Leucic acid

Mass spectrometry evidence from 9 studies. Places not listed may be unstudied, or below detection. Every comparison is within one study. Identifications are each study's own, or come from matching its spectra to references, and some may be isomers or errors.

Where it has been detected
• whole body (Drosophila melanogaster) | 1 study
• whole body (Drosophila pseudoobscura) | 1 study
• whole body (Drosophila sechellia) | 1 study
• whole body (Drosophila simulans) | 1 study
• cultured cells (Escherichia coli) | 1 study
• blood serum (Homo sapiens) | 1 study
• heart ventricle (Mus musculus) | 1 study
• skeletal muscle (Mus musculus) | 1 study
• subcutaneous adipose tissue (Mus musculus) | 1 study
• dorsal root ganglion (Mus musculus) | 1 study
• blood plasma (Mus musculus) | 1 study
• colon (Mus musculus) | 1 study

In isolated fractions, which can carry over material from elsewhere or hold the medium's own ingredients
• reactor water, culture medium (microbial community) | 1 study

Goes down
• bloodstream-form Trypanosoma brucei brucei RBP42Ty1 conditional knockdown cells; RBP42 knockdown (2 days) vs wild type: 4.2-fold (n=4)